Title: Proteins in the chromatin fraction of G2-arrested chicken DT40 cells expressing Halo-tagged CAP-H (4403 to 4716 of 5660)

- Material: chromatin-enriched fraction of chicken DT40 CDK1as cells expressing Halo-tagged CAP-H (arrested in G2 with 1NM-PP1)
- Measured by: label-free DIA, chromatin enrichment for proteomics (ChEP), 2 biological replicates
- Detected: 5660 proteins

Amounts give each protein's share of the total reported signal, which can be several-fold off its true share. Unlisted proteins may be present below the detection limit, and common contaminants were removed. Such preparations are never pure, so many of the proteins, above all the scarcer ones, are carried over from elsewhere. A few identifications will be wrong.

4403. Angel homolog 2 (ANGEL2)	8.2 ppm
4404. RNA helicase (YTHDC2)	8.1 ppm
4405. Zinc finger protein 423 (ZNF423)	8.1 ppm
4406. Vacuolar protein sorting-associated protein 33A (VPS33A)	8.1 ppm
4407. non-specific serine/threonine protein kinase (MAP4K4)	8.1 ppm
4408. NADH-cytochrome b5 reductase (CYB5R2)	8.1 ppm
4409. Steroid 5-alpha reductase C-terminal domain-containing protein (LOC424491)	8.1 ppm
4410. ADP dependent glucokinase (ADPGK)	8 ppm
4411. Protein kinase C (PRKCA)	8 ppm
4412. Nucleic acid binding protein 2 (NABP2)	8 ppm
4413. FHF complex subunit HOOK interacting protein 1B (FHIP1B)	8 ppm
4414. DEP domain-containing protein 1B (DEPDC1B)	8 ppm
4415. ATP binding cassette subfamily C member 4 (ABCC4)	8 ppm
4416. F-actin monooxygenase (MICAL1)	8 ppm
4417. Transmembrane protein 39B (TMEM39B)	8 ppm
4418. Rho guanine nucleotide exchange factor 5 (ARHGEF5)	8 ppm
4419. Zinc finger CCHC-type containing 4 (ZCCHC4)	8 ppm
4420. Acyl-CoA dehydrogenase family member 11 (ACAD11)	8 ppm
4421. Neutrophil cytosolic factor 4 (NCF4)	8 ppm
4422. Regulator of G protein signaling 10 (RGS10)	8 ppm
4423. Zinc finger and BTB domain containing 5 (ZBTB5)	8 ppm
4424. Tyrosine-protein kinase (TYK2)	8 ppm
4425. Huntingtin interacting protein K (HYPK)	7.9 ppm
4426. DOCKER domain-containing protein (A0A8V0ZWD6)	7.9 ppm
4427. Fibronectin type III and SPRY domain-containing protein 1 (LOC107051263)	7.9 ppm
4428. Rho guanine nucleotide exchange factor 33 (ARHGEF33)	7.9 ppm
4429. Phosphorylase b kinase regulatory subunit (PHKB)	7.9 ppm
4430. Coiled-coil domain containing 15 (CCDC15)	7.9 ppm
4431. Trafficking protein particle complex subunit 2-like protein (TRAPPC2L)	7.9 ppm
4432. ADP ribosylation factor interacting protein 1 (ARFIP1)	7.9 ppm
4433. uridine/cytidine kinase (UCK1)	7.9 ppm
4434. DnaJ homolog subfamily B member 11 (DNAJB11)	7.9 ppm
4435. Transmembrane protein 129 (TMEM129)	7.9 ppm
4436. 5'-deoxynucleotidase HDDC2 (HDDC2)	7.8 ppm
4437. RAB6-interacting golgin (GORAB)	7.8 ppm
4438. INO80 complex subunit D (INO80D)	7.8 ppm
4439. non-specific serine/threonine protein kinase (NEK5)	7.8 ppm
4440. Testin (TES)	7.8 ppm
4441. RecQ-mediated genome instability protein 1 (RMI1)	7.8 ppm
4442. non-specific serine/threonine protein kinase (RPS6KC1)	7.8 ppm
4443. URI1 prefoldin like chaperone (URI1)	7.7 ppm
4444. long-chain-fatty-acid--CoA ligase (SLC27A1)	7.7 ppm
4445. Unconventional myosin-Va (MYO5A)	7.7 ppm
4446. BAF chromatin remodeling complex subunit BCL7B (BCL7B)	7.7 ppm
4447. 2-hydroxyacyl-CoA lyase 2 (ILVBL)	7.7 ppm
4448. phosphatidylinositol-3-phosphatase (MTMR8)	7.7 ppm
4449. Centrosomal protein 78 (CEP78)	7.7 ppm
4450. Zinc finger AN1-type containing 2A (ZFAND2A)	7.7 ppm
4451. gamma-glutamylcyclotransferase (GGCT)	7.7 ppm
4452. Ig-like domain-containing protein (LOC396098)	7.7 ppm
4453. Chromosome 16 open reading frame 72 (C16orf72)	7.7 ppm
4454. Family with sequence similarity 222 member B (FAM222B)	7.7 ppm
4455. Prostaglandin reductase 2 (PTGR2)	7.7 ppm
4456. Aldose 1-epimerase (GALM)	7.7 ppm
4457. Signal transducing adaptor molecule (STAM)	7.6 ppm
4458. N-acylneuraminate cytidylyltransferase (CMAS)	7.6 ppm
4459. Adenine DNA glycosylase (MUTYH)	7.6 ppm
4460. Translocase of outer mitochondrial membrane 20 (TOMM20)	7.6 ppm
4461. SUEL-type lectin domain-containing protein (EVA1CL)	7.6 ppm
4462. Protein MON2 homolog (MON2)	7.6 ppm
4463. Tubulin alpha chain (TUBAL3)	7.6 ppm
4464. Related RAS viral (r-ras) onco homolog (RRAS)	7.6 ppm
4465. Syntaxin 8 (STX8)	7.6 ppm
4466. Receptor expression-enhancing protein (REEP3)	7.6 ppm
4467. Glucuronidase beta (GUSB)	7.6 ppm
4468. 2-aminoethanethiol dioxygenase (ADO)	7.6 ppm
4469. Tyrosine-protein kinase (JAK1)	7.5 ppm
4470. Arylamine N-acetyltransferase, pineal gland isozyme NAT-3 (P13914)	7.5 ppm
4471. Intraflagellar transport 172 (IFT172)	7.5 ppm
4472. Myotubularin related protein 9 (MTMR9)	7.5 ppm
4473. Kelch repeat and BTB domain containing 4 (KBTBD4)	7.5 ppm
4474. RAD50 interactor 1 (RINT1)	7.5 ppm
4475. Zinc finger protein 385A (ZNF385A)	7.5 ppm
4476. Pseudouridine synthase 7 like (PUS7L)	7.5 ppm
4477. Protoporphyrinogen oxidase (PPOX)	7.5 ppm
4478. Endoplasmic reticulum-Golgi intermediate compartment protein (ERGIC3)	7.5 ppm
4479. Nuclear FMR1 interacting protein 2 (NUFIP2)	7.5 ppm
4480. TELO2 interacting protein 1 (TTI1)	7.5 ppm
4481. RWD domain containing 2A (RWDD2A)	7.4 ppm
4482. Calcium-transporting ATPase (ATP2C1)	7.4 ppm
4483. MRN complex interacting protein (MRNIP)	7.4 ppm
4484. PH domain-containing protein (A0A8V1A8K7)	7.4 ppm
4485. Ras homolog family member H (RHOH)	7.4 ppm
4486. Proline-serine-threonine phosphatase interacting protein 1 (PSTPIP1)	7.4 ppm
4487. non-specific serine/threonine protein kinase (NUAK1)	7.4 ppm
4488. PBX/knotted 1 homeobox 1 (PKNOX1)	7.4 ppm
4489. MAD2L1 binding protein (MAD2L1BP)	7.4 ppm
4490. Chromo domain-containing protein (A0A8V0X4X8)	7.4 ppm
4491. Polyhomeotic homolog 1 (PHC1)	7.4 ppm
4492. Proteasome maturation protein (POMP)	7.4 ppm
4493. Solute carrier family 7 member 3 (SLC7A3)	7.3 ppm
4494. Reticulon (RTN4)	7.3 ppm
4495. Motile sperm domain containing 2 (MOSPD2)	7.3 ppm
4496. Kelch like family member 12 (KLHL12)	7.3 ppm
4497. Zinc finger homeobox 3 (ZFHX3)	7.3 ppm
4498. Protein phosphatase, Mg2+/Mn2+ dependent 1F (PPM1F)	7.3 ppm
4499. RalA binding protein 1 (RALBP1)	7.3 ppm
4500. Protein Jade-1 (JADE1)	7.3 ppm
4501. YTH domain-containing family protein (YTHDF1)	7.3 ppm
4502. Golgi reassembly stacking protein 1 (GORASP1)	7.3 ppm
4503. Activating transcription factor 6 (ATF6B)	7.3 ppm
4504. Ras-related protein Rab-5B (RAB5B)	7.3 ppm
4505. Bleomycin hydrolase (BLMH)	7.3 ppm
4506. AlkB homolog 1, histone H2A dioxygenase (ALKBH1)	7.2 ppm
4507. Dynein axonemal assembly factor 10 (DNAAF10)	7.2 ppm
4508. TGF-beta activated kinase 1 (MAP3K7) binding protein 1 (TAB1)	7.2 ppm
4509. Ras-related GTP-binding protein (RRAGA)	7.2 ppm
4510. DNA-(apurinic or apyrimidinic site) lyase (OGG1)	7.2 ppm
4511. HCLS1 associated protein X-1 (HAX1)	7.2 ppm
4512. RAD1 checkpoint DNA exonuclease (RAD1)	7.2 ppm
4513. DNA polymerase epsilon 4, accessory subunit (POLE4)	7.2 ppm
4514. Transmembrane and coiled-coil domains 6 (TMCO6)	7.2 ppm
4515. Large ribosomal subunit protein mL62 (MRPL58)	7.2 ppm
4516. Phosphoinositide-3-kinase regulatory subunit 2 (PIK3R2)	7.2 ppm
4517. Ankyrin repeat domain 13A (ANKRD13A)	7.2 ppm
4518. Autophagy related 2B (ATG2A)	7.2 ppm
4519. Zinc finger and BTB domain containing 25 (ZBTB25)	7.2 ppm
4520. LIM domain only 4 (LMO4)	7.2 ppm
4521. Ankyrin repeat domain 17 (ANKRD17)	7.2 ppm
4522. Serine/threonine-protein kinase PAK 3 (PAK3)	7.1 ppm
4523. Mitochondrial nucleoid factor 1 (C26H6ORF125)	7.1 ppm
4524. Phosphodiesterase 4D interacting protein (PDE4DIP)	7.1 ppm
4525. Spectrin beta chain (SPTBN2)	7.1 ppm
4526. Protein NATD1 (NATD1)	7.1 ppm
4527. Trans-1,2-dihydrobenzene-1,2-diol dehydrogenase (DHDH)	7.1 ppm
4528. Guanine nucleotide-binding protein G(o) subunit alpha (GNAO1)	7.1 ppm
4529. Lipid droplet-regulating VLDL assembly factor AUP1 (AUP1)	7.1 ppm
4530. Kinesin family member 21B (KIF21B)	7.1 ppm
4531. Large ribosomal subunit protein uL16m (MRPL16)	7.1 ppm
4532. Mitochondrial import inner membrane translocase subunit (TIMM8A)	7.1 ppm
4533. Eukaryotic translation initiation factor 4E family member 2 (EIF4E2)	7.1 ppm
4534. VPS26, retromer complex component B (VPS26B)	7.1 ppm
4535. Janus kinase and microtubule interacting protein 3 (JAKMIP3)	7.1 ppm
4536. Atonal bHLH transcription factor 8 (ATOH8)	7 ppm
4537. Mitochondrial ribosomal protein S11 (MRPS11)	7 ppm
4538. Mitochondrial ribosomal protein L1 (MRPL1)	7 ppm
4539. Nuclear receptor interacting protein 1 (NRIP1)	7 ppm
4540. leucine--tRNA ligase (LARS2)	7 ppm
4541. Zinc finger protein 827 (ZNF827)	7 ppm
4542. KIAA1328 (KIAA1328)	7 ppm
4543. Neurogenic differentiation factor (NEUROD6)	7 ppm
4544. Mitochondrial ribosomal protein S27 (MRPS27)	7 ppm
4545. Ankyrin repeat domain-containing protein 46 (ANKRD46)	7 ppm
4546. Histidine ammonia-lyase (HAL)	7 ppm
4547. Phosphatidylinositol-4,5-bisphosphate 4-phosphatase (PIP4P1)	7 ppm
4548. Thyroid hormone receptor interactor 4 (TRIP4)	7 ppm
4549. Steroid receptor RNA activator 1 (SRA1)	7 ppm
4550. SSNA1 protein (LOC420480)	7 ppm
4551. Myotubularin phosphatase domain-containing protein (MTMR9LP)	6.9 ppm
4552. Ras-related protein Rab-14 (RAB14)	6.9 ppm
4553. Contactin associated protein 1 (CNTNAP1)	6.9 ppm
4554. Syntaxin binding protein 5 (STXBP5)	6.9 ppm
4555. Outer mitochondrial transmembrane helix translocase (ATAD1)	6.9 ppm
4556. Trafficking protein particle complex subunit 12 (TRAPPC12)	6.9 ppm
4557. Nitric oxide associated 1 (NOA1)	6.9 ppm
4558. Mitochondrial glutamate carrier 1 (SLC25A22)	6.9 ppm
4559. NADPH:adrenodoxin oxidoreductase, mitochondrial (FDXR)	6.9 ppm
4560. ADP-ribosylation factor-like protein 3 (ARL3)	6.9 ppm
4561. Pseudouridylate synthase RPUSD4, mitochondrial (RPUSD4)	6.8 ppm
4562. Translocation protein SEC62 (SEC62)	6.8 ppm
4563. Neural precursor cell expressed, developmentally down-regulated 9 (NEDD9)	6.8 ppm
4564. DnaJ homolog subfamily C member 3 (DNAJC3)	6.8 ppm
4565. Zinc finger and BTB domain containing 48 (ZBTB48)	6.8 ppm
4566. Nuclear envelope phosphatase-regulatory subunit 1 (CNEP1R1)	6.8 ppm
4567. Biphenyl hydrolase like (BPHL)	6.8 ppm
4568. Ankyrin repeat and zinc finger peptidyl tRNA hydrolase 1 (ANKZF1)	6.8 ppm
4569. Beclin-1 (BECN1)	6.8 ppm
4570. IKAROS family zinc finger 4 (IKZF4)	6.8 ppm
4571. Regulatory factor X associated protein (RFXAP)	6.8 ppm
4572. Zinc finger protein 335 (ZNF335)	6.8 ppm
4573. Zinc finger protein 236 (ZNF236)	6.8 ppm
4574. Acid phosphatase 5, tartrate resistant (ACP5)	6.7 ppm
4575. Ral guanine nucleotide dissociation stimulator (RGL4)	6.7 ppm
4576. Centrosomal protein 85 like (CEP85L)	6.7 ppm
4577. Mitochondrial inner membrane protease ATP23 (ATP23)	6.7 ppm
4578. Protein Hikeshi (HIKESHI)	6.7 ppm
4579. Sperm associated antigen 9 (SPAG9)	6.7 ppm
4580. E2 ubiquitin-conjugating enzyme (UBE2H)	6.7 ppm
4581. Mannosyl-oligosaccharide glucosidase (MOGS)	6.7 ppm
4582. Glycylpeptide N-tetradecanoyltransferase (NMT2)	6.7 ppm
4583. Phosphatidylinositol binding clathrin assembly protein (PICALM)	6.7 ppm
4584. CCR4-NOT transcription complex subunit 4 (CNOT4)	6.6 ppm
4585. TSC complex subunit 2 (TSC2)	6.6 ppm
4586. Ubiquitin carboxyl-terminal hydrolase MINDY (FAM188A)	6.6 ppm
4587. Coagulation factor VIII (A0A8V0YTD1)	6.6 ppm
4588. Vacuolar protein sorting-associated protein 41 homolog (VPS41)	6.6 ppm
4589. Nuclear transcription factor, X-box binding like 1 (NFXL1)	6.6 ppm
4590. Hypoxia-inducible factor 1-alpha (HIF1A)	6.6 ppm
4591. Cramped chromatin regulator homolog 1 (CRAMP1)	6.6 ppm
4592. EH domain containing 4 (EHD4)	6.6 ppm
4593. YME1 like 1 ATPase (YME1L1)	6.6 ppm
4594. Mitochondrial-processing peptidase subunit beta (PMPCB)	6.6 ppm
4595. EFR3 homolog A (EFR3A)	6.6 ppm
4596. StAR-related lipid transfer protein 9 (STARD9)	6.6 ppm
4597. Rho GTPase-activating protein 26 (ARHGAP26)	6.6 ppm
4598. Tripeptidyl-peptidase 2 (TPP2)	6.6 ppm
4599. Paralemmin-1 (PALM)	6.6 ppm
4600. Ubiquitin carboxyl-terminal hydrolase (USP49)	6.6 ppm
4601. CHM, Rab escort protein 1 (CHM)	6.6 ppm
4602. Eukaryotic translation initiation factor 1B (EIF1B)	6.6 ppm
4603. Small ribosomal subunit protein uS10m (MRPS10)	6.6 ppm
4604. ADP ribosylation factor like GTPase 1 (ARL1)	6.6 ppm
4605. Zinc binding alcohol dehydrogenase domain containing 2 (ZADH2)	6.5 ppm
4606. Caspase-1 (CASP1)	6.5 ppm
4607. Dynamin-binding protein (DNMBP)	6.5 ppm
4608. Cohesin subunit SA (STAG3)	6.5 ppm
4609. Autophagy-related protein 9 (ATG9A)	6.5 ppm
4610. NOD1 (NOD1)	6.5 ppm
4611. 4-hydroxyphenylpyruvate dioxygenase (HPDL)	6.5 ppm
4612. Syntaxin-binding protein 1 (STXBP1)	6.5 ppm
4613. C2H2-type domain-containing protein (A0A8V0XCZ1)	6.5 ppm
4614. Polypeptide N-acetylgalactosaminyltransferase (GALNT1)	6.5 ppm
4615. omega-amidase (NIT2)	6.5 ppm
4616. DExH-box helicase 57 (DHX57)	6.5 ppm
4617. RUN and FYVE domain containing 3 (RUFY3)	6.5 ppm
4618. ORM1-like protein 2 (ORMDL2)	6.5 ppm
4619. Leukocyte surface antigen CD47 (CD47)	6.5 ppm
4620. Ankyrin repeat domain 28 (ANKRD28)	6.5 ppm
4621. Ubiquitin carboxyl-terminal hydrolase (USP44)	6.4 ppm
4622. Fas apoptotic inhibitory molecule (FAIM)	6.4 ppm
4623. COMM domain-containing protein 5 (COMMD5)	6.4 ppm
4624. BCAS3 microtubule associated cell migration factor (BCAS3)	6.4 ppm
4625. Fanconi anemia core complex associated protein 24 (FAAP24)	6.4 ppm
4626. DBF4-type domain-containing protein (DBF4B)	6.4 ppm
4627. Optineurin (OPTN)	6.4 ppm
4628. phosphorylase kinase (PHKG1)	6.4 ppm
4629. RING-type E3 ubiquitin transferase (LOC107050103)	6.4 ppm
4630. CD2 associated protein (CD2AP)	6.4 ppm
4631. FERM domain-containing protein 8 (FRMD8)	6.4 ppm
4632. Endonuclease III-like protein 1 (NTHL1)	6.4 ppm
4633. MIF4G domain containing (MIF4GD)	6.4 ppm
4634. [histone H3]-lysine(4) N-trimethyltransferase (SMYD3)	6.4 ppm
4635. E1 ubiquitin-activating enzyme (UBA6)	6.4 ppm
4636. Zinc finger AN1-type containing 1 (ZFAND1)	6.4 ppm
4637. Rho/Rac guanine nucleotide exchange factor 18 (ARHGEF18)	6.4 ppm
4638. Patatin like phospholipase domain containing 7 (PNPLA7)	6.4 ppm
4639. NOP2/Sun RNA methyltransferase 6 (NSUN6)	6.3 ppm
4640. Doublesex and mab-3 related transcription factor 2 (DMRT2)	6.3 ppm
4641. aldehyde dehydrogenase (NAD(+)) (ALDH7A1)	6.3 ppm
4642. Cyclin-F (CCNF)	6.3 ppm
4643. Ciliogenesis associated kinase 1 (ICK)	6.3 ppm
4644. PBX homeobox 3 (PBX3)	6.3 ppm
4645. Small integral membrane protein 7 (SMIM7)	6.3 ppm
4646. RAS like proto-oncogene A (RALA)	6.3 ppm
4647. Bromo adjacent homology domain containing 1 (BAHD1)	6.3 ppm
4648. Pleckstrin (PLEK)	6.3 ppm
4649. OFD1 centriole and centriolar satellite protein (OFD1)	6.2 ppm
4650. NADPH-dependent diflavin oxidoreductase 1 (NDOR1)	6.2 ppm
4651. Cap binding complex dependent translation initiation factor (CTIF)	6.2 ppm
4652. AB hydrolase-1 domain-containing protein (ABHD12B)	6.2 ppm
4653. Heat shock protein family B (small) member 9 (HSPB9)	6.2 ppm
4654. Thymosin beta 15B (TMSB15B)	6.2 ppm
4655. Amyloid beta precursor protein binding family B member 1 (APBB1)	6.2 ppm
4656. Ubiquitin-like protein ATG12 (ATG12)	6.2 ppm
4657. E3 ubiquitin-protein ligase CBL (CBLB)	6.2 ppm
4658. Synaptotagmin like 1 (SYTL1)	6.2 ppm
4659. Serine/threonine-protein kinase TOR (MTOR)	6.2 ppm
4660. RBR-type E3 ubiquitin transferase (CUL9)	6.2 ppm
4661. Protein RER1 (RER1)	6.2 ppm
4662. SHC adaptor protein 4 (SHC4)	6.2 ppm
4663. HECT domain E3 ubiquitin protein ligase 4 (HECTD4)	6.2 ppm
4664. Nuclear prelamin A recognition factor (NARF)	6.2 ppm
4665. Adaptor protein, phosphotyrosine interacting with PH domain and leucine zipper 1 (APPL1)	6.1 ppm
4666. Nuclear receptor binding protein 1 (NRBP1)	6.1 ppm
4667. NEDD4-binding protein 2-like 2 (N4BP2L2)	6.1 ppm
4668. Ectopic P-granules autophagy protein 5 homolog (EPG5)	6.1 ppm
4669. VPS37C subunit of ESCRT-I (VPS37C)	6.1 ppm
4670. Protein phosphatase 1 regulatory subunit 9B (PPP1R19B)	6.1 ppm
4671. Glucosamine 6-phosphate N-acetyltransferase (GNPNAT1)	6.1 ppm
4672. Sm domain-containing protein (NAA38)	6.1 ppm
4673. RING-type E3 ubiquitin transferase (RC3H1)	6.1 ppm
4674. peptidylprolyl isomerase (FKBP8)	6.1 ppm
4675. Transmembrane protein 131 (TMEM131)	6.1 ppm
4676. Exocyst complex component 8 (EXOC8)	6.1 ppm
4677. MAX network transcriptional repressor (MNT)	6.1 ppm
4678. Protein inturned (INTU)	6.1 ppm
4679. Centrosomal protein of 70 kDa (CEP70)	6.1 ppm
4680. DNA-repair protein Xrcc1 N-terminal domain-containing protein (XNDC1N)	6.1 ppm
4681. Mitochondrial ribosomal protein S28 (TPD52)	6.1 ppm
4682. Vesicle transport through interaction with t-SNAREs 1B (VTI1B)	6.1 ppm
4683. TRAF-type zinc finger domain-containing protein 1 (TRAFD1)	6 ppm
4684. Cyclin N-terminal domain-containing protein (A0A8V0X1T3)	6 ppm
4685. Neurobeachin like 1 (NBEAL1)	6 ppm
4686. N-alpha-acetyltransferase 35, NatC auxiliary subunit (NAA35)	6 ppm
4687. Lamin-A (LMNA)	6 ppm
4688. Calpain-1 catalytic subunit (P00789)	6 ppm
4689. TBC1 domain family member 8B (TBC1D8B)	6 ppm
4690. RNA pseudouridine synthase D3 (RPUSD3)	6 ppm
4691. J domain-containing protein (A0A8V0ZRL8)	6 ppm
4692. PLAG1 like zinc finger 2 (PLAGL2)	6 ppm
4693. Mediator of RNA polymerase II transcription subunit 9 (MED9)	6 ppm
4694. Teneurin transmembrane protein 3 (TENM3)	6 ppm
4695. GRB2 associated binding protein 1 (GAB1)	6 ppm
4696. COMM domain containing 7 (COMMD7)	6 ppm
4697. Phosphoribosyl pyrophosphate synthetase associated protein 1 (PRPSAP1)	6 ppm
4698. protein-tyrosine-phosphatase (PTPRS)	5.9 ppm
4699. Protein Abitram (FAM206A)	5.9 ppm
4700. AMMECR nuclear protein 1 (AMMECR1)	5.9 ppm
4701. Ras-related protein Rab-3 (RAB3A)	5.9 ppm
4702. Solute carrier family 33 member 1 (SLC33A1)	5.9 ppm
4703. Succinate dehydrogenase [ubiquinone] iron-sulfur subunit, mitochondrial (SDHB)	5.9 ppm
4704. C-X-C motif chemokine receptor 5 (CXCR5)	5.9 ppm
4705. NIF3-like protein 1 (NIF3L1)	5.9 ppm
4706. Endoplasmic reticulum-Golgi intermediate compartment protein (ERGIC1)	5.9 ppm
4707. Protein CASC3 (CASC3)	5.9 ppm
4708. Large ribosomal subunit protein P2 (RPLP2)	5.9 ppm
4709. Kinase D interacting substrate 220 (KIDINS220)	5.9 ppm
4710. Palmitoyltransferase (ZDHHC6)	5.9 ppm
4711. Protein SHQ1 homolog (SHQ1)	5.9 ppm
4712. Mitochondrial ribosomal protein L48 (MRPL48)	5.9 ppm
4713. COP1 E3 ubiquitin ligase (RFWD2)	5.9 ppm
4714. Transmembrane protein 115 (TMEM115)	5.9 ppm
4715. TALPID3 (TA3)	5.9 ppm
4716. Hypoxanthine-guanine phosphoribosyltransferase (HPRT1)	5.8 ppm